PI 17:0_20:4

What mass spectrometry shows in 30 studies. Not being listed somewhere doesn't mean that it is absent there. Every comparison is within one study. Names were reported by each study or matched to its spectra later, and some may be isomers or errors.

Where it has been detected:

- liver (Mus musculus)  5 studies
- left ventricle (Homo sapiens)  2 studies
- ear skin (Mus musculus)  2 studies
- basal ganglia (Mus musculus)  2 studies
- cerebellum (Mus musculus)  2 studies
- cerebral cortex (Mus musculus)  2 studies
- hippocampus (Mus musculus)  2 studies
- hypothalamus (Mus musculus)  2 studies
- medulla (Mus musculus)  2 studies
- midbrain (Mus musculus)  2 studies
- olfactory bulb (Mus musculus)  2 studies
- pons (Mus musculus)  2 studies
- thalamus (Mus musculus)  2 studies
- 1771 cells (Canis lupus familiaris)  1 study
- 17CM98 cells (Canis lupus familiaris)  1 study
- Abram cells (Canis lupus familiaris)  1 study
- Angus cells (Canis lupus familiaris)  1 study
- Bliley cells (Canis lupus familiaris)  1 study
- C2 cells (Canis lupus familiaris)  1 study
- CML10C2 cells (Canis lupus familiaris)  1 study
- CML6M cells (Canis lupus familiaris)  1 study
- CMT12 cells (Canis lupus familiaris)  1 study
- CMT27 cells (Canis lupus familiaris)  1 study
- CTAC cells (Canis lupus familiaris)  1 study
- Cindy-HSA cells (Canis lupus familiaris)  1 study
- D17 cells (Canis lupus familiaris)  1 study
- DH82 cells (Canis lupus familiaris)  1 study
- Den-HSA cells (Canis lupus familiaris)  1 study
- Gracie cells (Canis lupus familiaris)  1 study
- HMPOS cells (Canis lupus familiaris)  1 study
- Jones cells (Canis lupus familiaris)  1 study
- Kinsey cells (Canis lupus familiaris)  1 study
- McKinley cells (Canis lupus familiaris)  1 study
- Moresco cells (Canis lupus familiaris)  1 study
- Nike cells (Canis lupus familiaris)  1 study
- OS24 cells (Canis lupus familiaris)  1 study
- OSA8 cells (Canis lupus familiaris)  1 study
- PARKS cells (Canis lupus familiaris)  1 study
- SB cells (Canis lupus familiaris)  1 study
- STSA-1 cells (Canis lupus familiaris)  1 study
- Tyler1 cells (Canis lupus familiaris)  1 study
- Tyler2 cells (Canis lupus familiaris)  1 study
- Yamane cells (Canis lupus familiaris)  1 study
- skeletal muscle (Danio rerio)  1 study
- whole body (Haemonchus contortus)  1 study
- HEK293 cells (Homo sapiens)  1 study
- dried blood spots (Homo sapiens)  1 study
- blood serum (Homo sapiens)  1 study
- tongue (Homo sapiens)  1 study
- subcutaneous adipose tissue (Homo sapiens)  1 study
- visceral adipose tissue (Homo sapiens)  1 study
- A375 cells (Homo sapiens)  1 study
- aortic valve (Homo sapiens)  1 study
- U2OS cells (Homo sapiens)  1 study
- MIA PaCa-2 cells (Homo sapiens)  1 study
- blood (Homo sapiens)  1 study
- RCC4 cells (Homo sapiens)  1 study
- heart (Mus musculus)  1 study
- adrenal gland (Mus musculus)  1 study
- brain (Mus musculus)  1 study
- brown adipose tissue (Mus musculus)  1 study
- eye (Mus musculus)  1 study
- kidney (Mus musculus)  1 study
- skeletal muscle (Mus musculus)  1 study
- small intestine (Mus musculus)  1 study
- testis (Mus musculus)  1 study
- white adipose tissue (Mus musculus)  1 study
- lung airways (Mus musculus)  1 study
- adipose tissue (Mus musculus)  1 study
- heart ventricle (Mus musculus)  1 study
- blood plasma (Mus musculus)  1 study
- liver tumor (Mus musculus)  1 study
- CD8+ T cells (Mus musculus)  1 study
- bone marrow-derived macrophages (Mus musculus)  1 study

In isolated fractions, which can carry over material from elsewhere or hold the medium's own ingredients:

- heart, mitochondria (Mus musculus)  1 study

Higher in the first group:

- fibrotic vs mildly diseased section, in bicuspid aortic valve tissue from female patients with fibro-calcific aortic valve disease: 1.7-fold (n=4)
- LPS plus IFNγ vs untreated, in bone marrow-derived macrophages from mice: 1.7-fold (n=4)

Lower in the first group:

- lauric acid-rich diet vs normal chow, both with vehicle, in plasma of female mice with experimental autoimmune encephalomyelitis: 4.2-fold (n=9)
- alkylglycerol diet vs standard chow, in dilated cardiomyopathy, in blood plasma of 26-week-old female mice: 2-fold (n=7)
- alkylglycerol diet vs standard chow, in non-transgenic mice, in blood plasma of 26-week-old female mice: 1.9-fold (n=11)
- alkylglycerol diet vs standard chow, in dilated cardiomyopathy, in blood plasma of 26-week-old male mice: 1.8-fold (n=8)
- phosphoethanolamine (1 day) vs control medium, in activated OT-I CD8+ T cells from mice expanded in culture: 1.5-fold (n=5)
- phosphoethanolamine (5 days) vs control medium, in activated OT-I CD8+ T cells from mice expanded in culture: 1.7-fold (n=5)
- Fads2 knockout vs wild type, in ear skin of 8-10 week old male C57BL/6J mice: 2.1-fold (n=3)
- Fads2 knockout vs wild type, in liver of 8-10 week old male C57BL/6J mice: 2.4-fold (n=3)
- Fads2 knockout vs wild type, in testis of 8-10 week old male C57BL/6J mice: 2-fold (n=3)